## Heptadecanedioic acid

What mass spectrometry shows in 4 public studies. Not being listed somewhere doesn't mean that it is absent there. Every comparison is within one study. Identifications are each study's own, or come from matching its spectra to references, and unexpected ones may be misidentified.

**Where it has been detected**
blood serum (Mus musculus): 2 studies
cecal contents (Mus musculus): 2 studies
stomach contents (Mus musculus): 1 study
proximal small intestine contents (Mus musculus): 1 study
mid small intestine contents (Mus musculus): 1 study
distal small intestine contents (Mus musculus): 1 study
colon contents (Mus musculus): 1 study

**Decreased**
amoxicillin vs vehicle [luminal contents of the cecum of C57BL/6 mice]: 6.9-fold (n=6)
amoxicillin vs vehicle [luminal contents of the colon of C57BL/6 mice]: 2.4-fold (n=5)